Effect of 3.13 µM isocyanide I16 on stationary-phase Staphylococcus aureus NCTC 8325 proteome

Stationary-phase Staphylococcus aureus NCTC 8325 was exposed to 3.13 µM I16 and compared with cultures given 1% DMSO vehicle. I16 is a synthetic monoisonitrile antibiotic. It covalently modifies active-site cysteines of FabF, which elongates fatty acids, and of GlmS, which supplies the peptidoglycan precursor glucosamine-6-phosphate.

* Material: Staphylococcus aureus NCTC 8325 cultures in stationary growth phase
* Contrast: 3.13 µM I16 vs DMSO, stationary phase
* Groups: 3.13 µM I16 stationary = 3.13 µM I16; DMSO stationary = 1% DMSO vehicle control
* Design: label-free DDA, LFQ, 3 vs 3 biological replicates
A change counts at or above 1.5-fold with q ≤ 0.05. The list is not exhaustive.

Of 1549 proteins compared, 152 were higher and 177 lower in “3.13 µM I16 stationary” than in “DMSO stationary”.

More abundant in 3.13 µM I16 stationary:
Copper-exporting P-type ATPase (copA) [Q2FV64]: 23-fold; PfkB family carbohydrate kinase family, putative (SAOUHSC_00291) [Q2G164]: 17-fold; Response regulator transcription factor (SAOUHSC_01314) [Q2FYW0]: 9.2-fold; Copper chaperone CopZ (copZ) [Q2FV63]: 8.6-fold; DUF4930 family protein (SAOUHSC_01761) [Q2FXS4]: 7.5-fold; Gamma-hemolysin h-gamma-ii subunit, putative (SAOUHSC_02708) [Q2FVK3]: 7.5-fold; Fibrinogen-binding protein (SAOUHSC_01114) [Q2FZB8]: 6.9-fold; Pseudouridine-5-phosphate glycosidase (psuG) [Q2G163]: 6.3-fold; Extracellular matrix protein-binding protein emp (emp) [Q2G012]: 4.9-fold; M50 family metallopeptidase (SAOUHSC_00639) [Q2G2K9]: 4.1-fold; Lactonase drp35 (drp35) [Q2FUS8]: 3.9-fold; Peptide ABC transporter, ATP-binding protein, putative (SAOUHSC_00167) [Q2G1F8]: 3.4-fold; Peptide methionine sulfoxide reductase MsrA 2 (msrA2) [P0A086]: 3.3-fold; Uncharacterized protein (SAOUHSC_02724) [Q2FVI6]: 3.2-fold; Sensor protein VraS (SAOUHSC_02099) [Q2FX08]: 2.9-fold; Putative NAD(P)H nitroreductase SAOUHSC_02829 (SAOUHSC_02829) [Q2FVA4]: 2.9-fold; Signal peptidase I (SAOUHSC_00902) [Q2FZT8]: 2.8-fold; Nitrate reductase, beta subunit (SAOUHSC_02680) [Q2FVM2]: 2.7-fold; Peptide methionine sulfoxide reductase MsrB (msrB) [P0A088]: 2.7-fold; CN hydrolase domain-containing protein (SAOUHSC_02259) [Q2FWM9]: 2.7-fold; Serine protease HtrA-like (SAOUHSC_01838) [Q2FXJ6]: 2.6-fold; Staphylococcal complement inhibitor (scn) [Q2FWV6]: 2.6-fold; Methyltransf_25 domain-containing protein (SAOUHSC_00237) [Q2G1A8]: 2.5-fold; HTH-type transcriptional regulator rot (rot) [Q9RFJ6]: 2.5-fold; Pyrimidine-nucleoside phosphorylase (pdp) [Q2FWC1]: 2.4-fold.
Arylamine N-acetyltransferase (SAOUHSC_03034) [Q2FUR8]: 2.4-fold; RelA_SpoT domain-containing protein (SAOUHSC_02811) [Q2G2L7]: 2.4-fold; Phosphoesterase (SAOUHSC_01108) [Q2FZC4]: 2.4-fold; Periplasmic binding protein, putative (SAOUHSC_00074) [Q2G1N4]: 2.4-fold; 3-dehydroquinate dehydratase (aroD) [Q2G002]: 2.4-fold; Thioredoxin domain-containing protein (SAOUHSC_02845) [Q2FV89]: 2.3-fold; DUF488 domain-containing protein (SAOUHSC_00202) [Q2G2P4]: 2.3-fold; Fe/B12 periplasmic-binding domain-containing protein (SAOUHSC_02554) [Q2FVW9]: 2.3-fold; DUF1963 domain-containing protein (SAOUHSC_00838) [Q2FZZ6]: 2.3-fold; 3-dmu-9_3-mt domain-containing protein (SAOUHSC_02912) [Q2FV27]: 2.2-fold; Aldo_ket_red domain-containing protein (SAOUHSC_02460) [Q2FW57]: 2.2-fold; Carbamate kinase 1 (arcC1) [Q2FZA9]: 2.2-fold; Cap5O protein/UDP-N-acetyl-D-mannosaminuronic acid dehydrogenase (SAOUHSC_00128) [Q2G1J4]: 2.2-fold; Foldase protein PrsA (prsA) [Q2G2S6]: 2.2-fold; Uncharacterized protein (SAOUHSC_01119) [Q2G1X3]: 2.1-fold; HTH marR-type domain-containing protein (SAOUHSC_02819) [Q2FVB5]: 2.1-fold; DUF2154 domain-containing protein (SAOUHSC_02100) [Q2FX07]: 2.1-fold; Response regulator protein VraR (vraR) [Q2FX09]: 2.1-fold; Purine nucleoside phosphorylase DeoD-type (deoD) [Q2FWB8]: 2.1-fold; 2-dehydropantoate 2-reductase (SAOUHSC_02920) [Q2FV20]: 2-fold; FMN-dependent NADH:quinone oxidoreductase (azoR) [Q2G1F2]: 2-fold; Nitrate reductase (quinone) (SAOUHSC_02681) [Q2FVM1]: 2-fold; DUF393 domain-containing protein (SAOUHSC_02382) [Q2FWB6]: 2-fold; Nitric oxide dioxygenase (SAOUHSC_00204) [Q2G2P2]: 2-fold; Cytochrome d ubiquinol oxidase, subunit I, putative (SAOUHSC_01031) [Q2FZH3]: 2-fold.
Fibrinogen-binding protein (SAOUHSC_01110) [Q2FZC2]: 2-fold; Uncharacterized protein (SAOUHSC_01120) [Q2G1X1]: 2-fold; Bac_luciferase domain-containing protein (SAOUHSC_01728) [Q2FXV3]: 2-fold; Ferredoxin--NADP reductase (SAOUHSC_02654) [Q2FVP8]: 2-fold; Lipoate--protein ligase (SAOUHSC_00963) [Q2FZN7]: 2-fold; Glucosamine-6-phosphate deaminase (nagB) [Q2G0K8]: 1.9-fold; Type VII secretion system extracellular protein B (esxB) [Q2G182]: 1.9-fold; TfoX_N domain-containing protein (SAOUHSC_00041) [Q2G1R1]: 1.9-fold; Transcriptional regulator, putative (SAOUHSC_02583) [Q2FVV8]: 1.9-fold; HTH arsR-type domain-containing protein (SAOUHSC_02388) [Q2FWB0]: 1.9-fold; Lipoate--protein ligase (SAOUHSC_00308) [Q2G147]: 1.9-fold; Peptidoglycan glycosyltransferase (SAOUHSC_01840) [Q2FXJ4]: 1.9-fold; Aldo_ket_red domain-containing protein (SAOUHSC_01907) [Q2FXE2]: 1.9-fold; D-lactate dehydrogenase (SAOUHSC_02830) [Q2FVA3]: 1.9-fold; Uroporphyrinogen-III C-methyltransferase (SAOUHSC_02682) [Q2FVM0]: 1.9-fold; Fe/B12 periplasmic-binding domain-containing protein (SAOUHSC_00749) [Q2G071]: 1.9-fold; ATP-dependent Clp protease proteolytic subunit (clpP) [Q2G036]: 1.9-fold; Phosphoenolpyruvate--glycerone phosphotransferase (SAOUHSC_00658) [Q2G0E8]: 1.9-fold; Carbamate kinase 2 (arcC2) [Q7X2S2]: 1.9-fold; Iron-sulfur cluster repair protein ScdA (scdA) [P72360]: 1.9-fold; Aldo_ket_red domain-containing protein (SAOUHSC_01594) [Q2FY71]: 1.9-fold; ABC transporter periplasmic binding protein, putative (SAOUHSC_02430) [Q2FW75]: 1.9-fold; Hydrolase_4 domain-containing protein (SAOUHSC_00417) [Q2G0V7]: 1.8-fold; HTH cro/C1-type domain-containing protein (SAOUHSC_00357) [Q2G104]: 1.8-fold; HotDog ACOT-type domain-containing protein (SAOUHSC_02091) [Q2FX15]: 1.8-fold.
YpoC-like domain-containing protein (SAOUHSC_01468) [Q2FYH9]: 1.8-fold; Hydroxyacid dehydrogenase (SAOUHSC_01998) [Q2G281]: 1.8-fold; Assimilatory nitrite reductase (SAOUHSC_02684) [Q2FVL8]: 1.8-fold; FAD-containing oxidoreductase (SAOUHSC_00581) [Q2G0I4]: 1.8-fold; NADH-dependent peroxiredoxin (SAOUHSC_01999) [Q2G280]: 1.8-fold; FMN oxidoreductase, putative (SAOUHSC_00893) [Q2FZU7]: 1.8-fold; Pyruvate oxidase, putative (SAOUHSC_02849) [Q2FV86]: 1.8-fold; AP_endonuc_2 domain-containing protein (SAOUHSC_00181) [Q2G1E4]: 1.8-fold; Pantothenate synthetase (panC) [Q2FV22]: 1.7-fold; N-acetylglucosamine-6-phosphate deacetylase (SAOUHSC_00710) [Q2G2U0]: 1.7-fold; DhaL domain-containing protein (SAOUHSC_00656) [Q2G0E9]: 1.7-fold; Monofunctional glycosyltransferase (mgt) [Q93Q23]: 1.7-fold; Acyl-CoA thioesterase (SAOUHSC_02846) [Q2FV88]: 1.7-fold; Argininosuccinate lyase (argH) [Q2FZU2]: 1.7-fold; D-alanine aminotransferase (SAOUHSC_01867) [Q2FXI0]: 1.7-fold; Membrane-associated protein TcaA (tcaA) [Q2G2I1]: 1.7-fold; Thioredoxin, putative (SAOUHSC_00834) [Q2G000]: 1.7-fold; Signal peptidase I (SAOUHSC_00903) [Q2FZT7]: 1.7-fold; Ornithine carbamoyltransferase (argF) [Q2FUX8]: 1.7-fold; Aldo_ket_red domain-containing protein (SAOUHSC_00603) [Q2G0G6]: 1.7-fold; Na+/proline symporter (SAOUHSC_00294) [Q2G161]: 1.7-fold; Mechanosensitive ion channel family protein (SAOUHSC_00344) [Q2G117]: 1.7-fold; Glycerol kinase (glpK) [Q2FYZ5]: 1.7-fold; ABC transporter, ATP-binding protein, putative (SAOUHSC_01967) [Q2G2F1]: 1.7-fold; Dihydrofolate reductase (SAOUHSC_01434) [Q2FYK6]: 1.7-fold.
Ribose-5-phosphate isomerase A (rpiA) [Q2FVT0]: 1.6-fold; YigZ family protein (SAOUHSC_00763) [Q2G059]: 1.6-fold; Peptide deformylase (def) [Q2FZG6]: 1.6-fold; FMN-dependent NADPH-azoreductase (SAOUHSC_00604) [Q2G0G5]: 1.6-fold; Coproporphyrin III ferrochelatase (cpfC) [Q2FXA4]: 1.6-fold; Enoyl-[acyl-carrier-protein] reductase [NADPH] FabI (fabI) [Q2FZQ3]: 1.6-fold; Uncharacterized oxidoreductase SAOUHSC_02778 (SAOUHSC_02778) [Q2FVD5]: 1.6-fold; UPF0421 protein SAOUHSC_02103 (SAOUHSC_02103) [Q2FX03]: 1.6-fold; Coproheme decarboxylase (chdC) [Q2G0J1]: 1.6-fold; Two-component response regulator, putative (SAOUHSC_01800) [Q2FXN6]: 1.6-fold; Phosphotransferase system enzyme IIA, putative (SAOUHSC_01430) [Q2FYL0]: 1.6-fold; YfcC family protein (SAOUHSC_01130) [Q2FZA8]: 1.6-fold; Assimilatory nitrite reductase (SAOUHSC_02683) [Q2FVL9]: 1.6-fold; Thiol peroxidase (tpx) [Q2FXL3]: 1.6-fold; His repressor (SAOUHSC_02125) [Q2G1Y1]: 1.6-fold; Arginine deiminase (arcA) [Q2FUX7]: 1.6-fold; Protein from nitrogen regulatory protein P-II (GLNB) family (SAOUHSC_00452) [Q2G229]: 1.6-fold; Teichoic acid D-alanine hydrolase (fmtA) [Q2FZK3]: 1.6-fold; Amino acid ABC transporter, ATP-binding protein, putative (SAOUHSC_02744) [Q2FVG8]: 1.6-fold; Superoxide dismutase [Mn] 1 (sodA) [P0A0J3]: 1.6-fold; UPF0473 protein SAOUHSC_01719 (SAOUHSC_01719) [Q2FXW2]: 1.6-fold; NAD kinase (nadK) [Q2G1Z9]: 1.6-fold; Heme oxygenase (staphylobilin-producing) 2 (isdI) [Q2G1J2]: 1.6-fold; Probable cytosol aminopeptidase (SAOUHSC_00879) [Q2FZV6]: 1.6-fold; Shikimate dehydrogenase (NADP(+)) (aroE) [Q2FXY1]: 1.6-fold.
FeS_assembly_P domain-containing protein (SAOUHSC_00910) [Q2FZT0]: 1.6-fold; YtxH domain-containing protein (SAOUHSC_02096) [Q2FX11]: 1.6-fold; HTH-type transcriptional regulator ArcR (arcR) [Q2FUY1]: 1.6-fold; NADPH-dependent oxidoreductase (nfrA) [Q2G0Z5]: 1.6-fold; Diaminopimelate decarboxylase (lysA) [Q2FYN4]: 1.6-fold; Uncharacterized peptidase SAOUHSC_01816 (SAOUHSC_01816) [Q2FXL9]: 1.6-fold; FMN-dependent NADPH-azoreductase (azo1) [Q2G0L7]: 1.6-fold; Amino acid ABC transporter, ATP-binding protein, putative (SAOUHSC_01990) [Q2FX87]: 1.6-fold; SWIM-type domain-containing protein (SAOUHSC_01376) [Q2FYQ9]: 1.6-fold; D-lactate dehydrogenase (SAOUHSC_02875) [Q2FV62]: 1.6-fold; Dihydrolipoamide acetyltransferase component of pyruvate dehydrogenase complex (SAOUHSC_01042) [Q2G2A4]: 1.6-fold; Alkaline shock protein 23 (SAOUHSC_01622) [Q2FY44]: 1.5-fold; Fe/B12 periplasmic-binding domain-containing protein (SAOUHSC_02246) [Q2FWN6]: 1.5-fold; Nitroreductase domain-containing protein (SAOUHSC_02258) [Q2FWN0]: 1.5-fold; Pyruvate dehydrogenase E1 component subunit alpha (SAOUHSC_01040) [Q2FZG4]: 1.5-fold; Deoxyribose-phosphate aldolase (deoC) [Q2FWB9]: 1.5-fold; Riboflavin biosynthesis protein (SAOUHSC_01249) [Q2G2Q2]: 1.5-fold; Copper-sensing transcriptional repressor CsoR (SAOUHSC_02322) [Q2FWG9]: 1.5-fold; Acylphosphatase (acyP) [Q2FYM9]: 1.5-fold; NDxxF motif lipoprotein (SAOUHSC_00362) [Q2G0Z9]: 1.5-fold; Putative N-acetylmannosamine-6-phosphate 2-epimerase (nanE) [Q2G157]: 1.5-fold; Holo-[acyl-carrier-protein] synthase (acpS) [Q9ZAH6]: 1.5-fold; Proline dipeptidase, putative (SAOUHSC_01626) [Q2FY40]: 1.5-fold; DUF177 domain-containing protein (SAOUHSC_01077) [Q2FZF3]: 1.5-fold; Lipoprotein (SAOUHSC_00426) [Q2G0V0]: 1.5-fold.
Aminoacyltransferase FemB (femB) [Q2FYR1]: 1.5-fold.

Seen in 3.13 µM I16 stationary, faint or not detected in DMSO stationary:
ABC transporter, ATP-binding protein, putative (SAOUHSC_01311) [Q2FYW3]: 3/3 replicates.

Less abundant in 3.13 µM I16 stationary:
Formate dehydrogenase (SAOUHSC_00142) [Q2G1I1]: 76-fold; DUF1641 domain-containing protein (SAOUHSC_02581) [Q2FVW0]: 13-fold; UDP-N-acetylglucosamine 2-epimerase (SAOUHSC_00120) [Q2G1K2]: 12-fold; Aldehyde-alcohol dehydrogenase (SAOUHSC_00113) [Q2G1K9]: 11-fold; Homoserine dehydrogenase (SAOUHSC_01320) [Q2FYV4]: 10-fold; Histidine phosphatase family protein (SAOUHSC_00827) [Q2G1T1]: 9.7-fold; LXG domain-containing protein (SAOUHSC_00584) [Q2G0I1]: 9.4-fold; Alpha-hemolysin (hly) [Q2G1X0]: 5.1-fold; Staphopain A (sspP) [Q2G2R8]: 5.1-fold.
HTH gntR-type domain-containing protein (SAOUHSC_02155) [Q2FWW6]: 4.6-fold; Type VII secretion system protein EssC (essC) [Q2G184]: 4.4-fold; Large ribosomal subunit protein bL33B (rpmG2) [Q2FY22]: 4.4-fold; MurR/RpiR family transcriptional regulator (SAOUHSC_00160) [Q2G1G4]: 4.1-fold; L-lactate permease (SAOUHSC_02648) [Q2FVQ4]: 4.1-fold; HTH-type transcriptional regulator SarX (sarX) [Q2G0D1]: 4.1-fold; Uncharacterized protein SAOUHSC_02013 (SAOUHSC_02013) [P0A0K3]: 4-fold; Bacterial non-heme ferritin (ftnA) [Q2FWZ8]: 4-fold; Phosphoribosylamine--glycine ligase (purD) [Q2FZI5]: 3.9-fold.
PepSY domain-containing protein (SAOUHSC_00356) [Q2G105]: 3.9-fold; AHS2 domain-containing protein (SAOUHSC_01711) [Q2FXW9]: 3.8-fold; Serine-rich adhesin for platelets (sraP) [Q2FUW1]: 3.8-fold; Uncharacterized protein (SAOUHSC_02906) [Q2FV33]: 3.7-fold; Phosphoribosylformylglycinamidine synthase subunit PurQ (purQ) [Q2FZJ1]: 3.6-fold; Aspartate-semialdehyde dehydrogenase (asd) [Q2FYP0]: 3.5-fold; ABC transporter, ATP-binding protein, putative (SAOUHSC_02154) [Q2FWW7]: 3.5-fold; Amino acid permease (SAOUHSC_01450) [Q2FYJ4]: 3.4-fold; Gamma-hemolysin component B (hlgB) [Q2FVK1]: 3.2-fold.
YibE/F family protein (SAOUHSC_00433) [Q2G0U4]: 3.1-fold; DUF805 domain-containing protein (SAOUHSC_02620) [Q2FVS2]: 3-fold; Alcohol dehydrogenase (adh) [Q2G0G1]: 3-fold; Alkaline shock response membrane anchor protein AmaP (SAOUHSC_02443) [Q2FW64]: 2.9-fold; Capsular polysaccharide biosynthesis protein, putative (SAOUHSC_00114) [Q2G1K8]: 2.9-fold; Accessory gene regulator protein A (SAOUHSC_02265) [Q2FWM4]: 2.9-fold; Serine-aspartate repeat-containing protein C (sdrC) [Q2G0L5]: 2.9-fold; Accessory Sec system protein Asp1 (asp1) [Q2FUW3]: 2.8-fold; Phosphoribosylformylglycinamidine synthase subunit PurL (purL) [Q2FZJ0]: 2.7-fold.
Phosphoribosylaminoimidazole-succinocarboxamide synthase (purC) [Q2FZJ3]: 2.7-fold; Hydrolase, alpha/beta fold family domain protein (SAOUHSC_01279) [Q2FYZ3]: 2.7-fold; LysM domain protein (SAOUHSC_02855) [Q2FV81]: 2.6-fold; Phosphoribosylglycinamide formyltransferase (purN) [Q2FZI7]: 2.6-fold; L-cystine uptake protein TcyP (SAOUHSC_00367) [Q2G0Z4]: 2.6-fold; Anaerobic ribonucleoside-triphosphate reductase, putative (SAOUHSC_02942) [Q2FV02]: 2.6-fold; HTH-type transcriptional regulator SarZ (sarZ) [Q2FVN3]: 2.6-fold; Sodium:alanine symporter family protein, putative (SAOUHSC_01354) [Q2G2N5]: 2.6-fold; Acetyl-CoA carboxylase, biotin carboxyl carrier protein, putative (SAOUHSC_01710) [Q2FXX0]: 2.6-fold.
Uncharacterized protein (SAOUHSC_00253) [Q2G193]: 2.6-fold; Alkaline shock protein 23 (asp23) [Q2FW66]: 2.6-fold; Bifunctional purine biosynthesis protein PurH (purH) [Q2FZI6]: 2.5-fold; Acetyl-CoA carboxylase, biotin carboxylase, putative (SAOUHSC_01709) [Q2FXX1]: 2.4-fold; Putative formate dehydrogenase SAOUHSC_02582 (SAOUHSC_02582) [Q2FVV9]: 2.4-fold; Uncharacterized lipoprotein SAOUHSC_00405 (SAOUHSC_00405) [Q2G0W9]: 2.4-fold; Teichoic acid D-alanyltransferase (SAOUHSC_00870) [Q2FZW5]: 2.3-fold; Aconitate hydratase (SAOUHSC_01347) [Q2FYS9]: 2.3-fold; Uncharacterized protein (SAOUHSC_00134) [Q2G1I8]: 2.3-fold.
L-lactate permease (SAOUHSC_00067) [Q2G1N9]: 2.3-fold; DUF871 domain-containing protein (SAOUHSC_00156) [Q2G1G7]: 2.2-fold; Threonine synthase (SAOUHSC_01321) [Q2FYV3]: 2.2-fold; YihY/virulence factor BrkB family protein (SAOUHSC_02097) [Q2FX10]: 2.2-fold; PTS system MurNAc-GlcNAc-specific EIIBC component (SAOUHSC_00158) [Q2G1G5]: 2.2-fold; Succinate dehydrogenase cytochrome b-558 subunit, putative (SAOUHSC_01103) [Q2FZC9]: 2.2-fold; PTS system glucoside-specific EIICBA component (glcB) [Q2FV87]: 2.2-fold; DUF1307 domain-containing protein (SAOUHSC_02759) [Q2FVF5]: 2.2-fold; AHS1 domain-containing protein (SAOUHSC_01712) [Q2FXW8]: 2.1-fold.
Large ribosomal subunit protein uL29 (rpmC) [Q2FW14]: 2.1-fold; ABC transporter domain-containing protein (SAOUHSC_00637) [Q2G2L2]: 2.1-fold; UPF0337 protein SAOUHSC_00845 (SAOUHSC_00845) [Q2FZY9]: 2.1-fold; N5-carboxyaminoimidazole ribonucleotide synthase (purK) [Q2FZJ4]: 2.1-fold; DUF4870 domain-containing protein (SAOUHSC_02575) [Q2G1V8]: 2.1-fold; Amidophosphoribosyltransferase (purF) [Q2FZI9]: 2.1-fold; Putative septation protein SpoVG (spoVG) [Q2G0S5]: 2.1-fold; Type VII secretion system accessory factor EsaA (esaA) [Q2G188]: 2.1-fold; Putative 4-diphosphocytidyl-2-C-methyl-D-erythritol kinase (SAOUHSC_00466) [Q2G0S8]: 2.1-fold.
UPF0337 protein SAOUHSC_01730 (SAOUHSC_01730) [Q2FXV1]: 2.1-fold; RidA family protein (SAOUHSC_00468) [Q2G0S6]: 2.1-fold; Uncharacterized protein (SAOUHSC_00085) [Q2G1M2]: 2-fold; Alanine dehydrogenase 1 (ald1) [Q2FYJ2]: 2-fold; Glycerol-3-phosphate transporter (SAOUHSC_00317) [Q2G138]: 2-fold; Uncharacterized protein (SAOUHSC_01414) [Q2G2J7]: 2-fold; 7-cyano-7-deazaguanine synthase (queC) [Q2G1X6]: 2-fold; Xanthine phosphoribosyltransferase (xpt) [Q2G0Y9]: 2-fold; ABC transporter, ATP-binding protein, putative (SAOUHSC_02152) [Q2FWW9]: 2-fold.
Glycerol-3-phosphate acyltransferase (plsY) [Q2FYS6]: 2-fold; AAA domain-containing protein (SAOUHSC_02472) [Q2FW45]: 2-fold; Protein translocase subunit SecY (secY) [O08387]: 2-fold; ABC transporter domain-containing protein (SAOUHSC_02619) [Q2FVS3]: 1.9-fold; Ribonucleoside-diphosphate reductase (SAOUHSC_00743) [Q2G077]: 1.9-fold; NupC/NupG family nucleoside CNT transporter (SAOUHSC_00501) [Q2G0P9]: 1.9-fold; Probable queuosine precursor transporter (SAOUHSC_01440) [Q2FYK0]: 1.9-fold; Replicative helicase loading/DNA remodeling protein DnaB (dnaB) [Q2FXP4]: 1.9-fold; VOC domain-containing protein (SAOUHSC_01415) [Q2FYM3]: 1.9-fold.
ABC transporter ATP-binding protein (SAOUHSC_00647) [Q2G2E5]: 1.9-fold; N-acetylmuramic acid 6-phosphate etherase (murQ) [Q2G1G6]: 1.9-fold; N-acetylglucosaminyldiphosphoundecaprenol N-acetyl-beta-D-mannosaminyltransferase (tarA) [Q2G2L3]: 1.9-fold; Threonine--tRNA ligase (thrS) [Q2FXP7]: 1.9-fold; Lipoprotein (SAOUHSC_01180) [Q2G264]: 1.9-fold; Immunodominant staphylococcal antigen B (isaB) [Q2FUX3]: 1.9-fold; Conserved hypothetical phage protein (SAOUHSC_01583) [Q2FY82]: 1.9-fold; Phospho-N-acetylmuramoyl-pentapeptide-transferase (mraY) [Q2FZ93]: 1.9-fold; Putative long chain fatty acid-CoA ligase VraA (SAOUHSC_01846) [Q2G294]: 1.9-fold.
Uncharacterized protein (SAOUHSC_00806) [Q2G021]: 1.8-fold; DNA-binding protein HU, putative (SAOUHSC_01490) [Q2FYG2]: 1.8-fold; GMP reductase (guaC) [Q2FYU4]: 1.8-fold; Accessory gene regulator protein C (SAOUHSC_02264) [Q2FWM5]: 1.8-fold; Aminotransferase (SAOUHSC_02876) [Q2FV61]: 1.8-fold; PhiETA ORF57-like protein (SAOUHSC_02028) [Q2FX69]: 1.8-fold; Ribonucleoside-diphosphate reductase (SAOUHSC_00742) [Q2G078]: 1.8-fold; Tyrosine recombinase XerC (xerC) [Q2FZ30]: 1.8-fold; ABC-2 type transporter transmembrane domain-containing protein (SAOUHSC_02618) [Q2FVS4]: 1.8-fold.
Lipase 2 (lip2) [Q2G155]: 1.8-fold; Phi PVL orf 13-like protein (SAOUHSC_02185) [Q2FWU0]: 1.8-fold; Uncharacterized protein (SAOUHSC_01729) [Q2FXV2]: 1.8-fold; Uncharacterized protein (SAOUHSC_02474) [Q2FW43]: 1.8-fold; Glyceraldehyde-3-phosphate dehydrogenase (SAOUHSC_01794) [Q2FXP2]: 1.8-fold; Glutamine synthetase (SAOUHSC_01287) [Q2FYY6]: 1.8-fold; HTH-type transcriptional regulator SarV (sarV) [Q2FVY9]: 1.8-fold; MutS domain V protein (SAOUHSC_02276) [Q2FWL3]: 1.8-fold; Uroporphyrinogen-III synthase (SAOUHSC_01773) [Q2FXR2]: 1.8-fold.
Maebl (SAOUHSC_01854) [Q2G245]: 1.8-fold; Iron-sulphur subunit of succinate dehydrogenase, putative (SAOUHSC_01105) [Q2FZC7]: 1.7-fold; Hypothetical phage protein (SAOUHSC_01579) [Q2FWP4]: 1.7-fold; tRNA-dihydrouridine synthase (SAOUHSC_00039) [Q2G1R3]: 1.7-fold; Cytosolic protein (SAOUHSC_00407) [Q2G0W7]: 1.7-fold; UPF0154 protein SAOUHSC_01338 (SAOUHSC_01338) [Q2FYT7]: 1.7-fold; MHC class II analog protein (SAOUHSC_02161) [Q2FWW1]: 1.7-fold; Septation ring formation regulator EzrA (ezrA) [Q2FXK8]: 1.7-fold; Rhodanese domain-containing protein (SAOUHSC_01874) [Q2FXH3]: 1.7-fold.
Glycine cleavage system H protein (gcvH) [Q2FZZ8]: 1.7-fold; Peptidase C45 hydrolase domain-containing protein (SAOUHSC_02146) [Q2FWX5]: 1.7-fold; PepSY domain-containing protein (SAOUHSC_01863) [Q2FXI4]: 1.7-fold; Accessory gene regulator protein B (agrB) [Q2FWM7]: 1.7-fold; Large ribosomal subunit protein bL12 (rplL) [P48860]: 1.7-fold; D-alanyl carrier protein (dltC) [Q2FZW4]: 1.7-fold; DoxX family protein (SAOUHSC_00716) [Q2G2G1]: 1.6-fold; Rhomboid family protein (SAOUHSC_01649) [Q2FY24]: 1.6-fold; PSP1 C-terminal domain-containing protein (SAOUHSC_00455) [Q2G2W9]: 1.6-fold.
UPF0478 protein SAOUHSC_01855 (SAOUHSC_01855) [Q2G247]: 1.6-fold; Chaperone protein DnaJ (dnaJ) [Q2FXZ3]: 1.6-fold; PTS system glucose-specific EIICBA component (ptsG) [Q2G1G8]: 1.6-fold; Cytosolic protein (SAOUHSC_00406) [Q2G0W8]: 1.6-fold; Uncharacterized protein (SAOUHSC_02010) [Q2G2H0]: 1.6-fold; N-acetyltransferase domain-containing protein (SAOUHSC_00830) [Q2G1T4]: 1.6-fold; Probable quinol oxidase subunit 1 (qoxB) [Q2FZK0]: 1.6-fold; AAA_12 domain-containing protein (SAOUHSC_00049) [Q2G1Q4]: 1.6-fold; Deoxyribodipyrimidine photolyase, putative (SAOUHSC_00699) [Q2G0A6]: 1.6-fold.
Probable DNA-directed RNA polymerase subunit delta (rpoE) [Q2FWD0]: 1.6-fold; DUF4176 domain-containing protein (SAOUHSC_02905) [Q2FV34]: 1.6-fold; Large ribosomal subunit protein uL24 (rplX) [Q2FW17]: 1.6-fold; Pyridoxal 5'-phosphate synthase subunit PdxT (pdxT) [Q2G0Q0]: 1.6-fold; Small ribosomal subunit protein uS3 (rpsC) [Q2FW12]: 1.6-fold; 50S ribosomal protein L25 (rplY) [Q2G0S0]: 1.6-fold; Sodium-dependent dicarboxylate transporter SdcS (SAOUHSC_03030) [Q2FUS2]: 1.6-fold; Hydrolase, haloacid dehalogenase-like (SAOUHSC_00555) [Q2G0K5]: 1.6-fold; GTP 3',8-cyclase (moaA) [P69848]: 1.6-fold.
YdbS-like PH domain-containing protein (SAOUHSC_02308) [Q2FWI3]: 1.6-fold; Staphylococcal secretory antigen ssaA2 (ssaA2) [Q2G2J2]: 1.5-fold; Phosphoribosylformylglycinamidine cyclo-ligase (purM) [Q2FZI8]: 1.5-fold; Putative_PNPOx domain-containing protein (SAOUHSC_02665) [Q2FVN7]: 1.5-fold; Uncharacterized lipoprotein SAOUHSC_02650 (SAOUHSC_02650) [Q2FVQ2]: 1.5-fold; L-threonine dehydratase catabolic TdcB (tdcB) [Q2FYJ3]: 1.5-fold; Adenylosuccinate lyase (purB) [Q2G2S0]: 1.5-fold; 3-dehydroquinate synthase (aroB) [Q2FYH0]: 1.5-fold; DEAD-box ATP-dependent RNA helicase CshA (cshA) [Q2FWH5]: 1.5-fold.

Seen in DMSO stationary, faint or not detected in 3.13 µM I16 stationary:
HTH tetR-type domain-containing protein (SAOUHSC_02891) [Q2FV48]: 3/3 replicates; Competence protein ComK (SAOUHSC_00961) [Q2FZN9]: 3/3 replicates; Staphostatin_A domain-containing protein (SAOUHSC_02129) [Q2G2R7]: 3/3 replicates; Phenol-soluble modulin export ABC transporter permease subunit PmtD (SAOUHSC_02151) [Q2FWX0]: 3/3 replicates; 1-phosphatidylinositol phosphodiesterase (plc) [Q2G1Q2]: 3/3 replicates; TIGR01741 family protein (SAOUHSC_00278) [Q2G2Q5]: 3/3 replicates; Processive diacylglycerol beta-glucosyltransferase (ugtP) [Q2FZP7]: 3/3 replicates; Uncharacterized protein (SAOUHSC_02910) [Q2FV29]: 3/3 replicates; Aspartokinase (SAOUHSC_01319) [Q2FYV5]: 3/3 replicates; Putative multidrug export ATP-binding/permease protein SAOUHSC_02003 (SAOUHSC_02003) [Q2G2M9]: 3/3 replicates; Sensor protein kinase WalK (SAOUHSC_01799) [Q2FXN7]: 3/3 replicates; Riboflavin biosynthesis protein RibBA (ribBA) [Q2FXG1]: 3/3 replicates; Putative hemin transport system permease protein HrtB (SAOUHSC_00285) [Q2G168]: 3/3 replicates; Pyr_redox_2 domain-containing protein (SAOUHSC_00037) [Q2G1R5]: 3/3 replicates; Teichoic acid translocation permease protein TagG (SAOUHSC_02008) [Q2G2V7]: 3/3 replicates.

CopA and CopZ rise strongly, along with the cell-wall stress sensor VraS, methionine sulfoxide reductases and peroxiredoxins. A formate dehydrogenase falls most steeply. Several virulence factors decrease, including alpha-hemolysin, gamma-hemolysin component B, staphopain A and the platelet adhesin SraP, although a putative gamma-hemolysin subunit and Emp increase.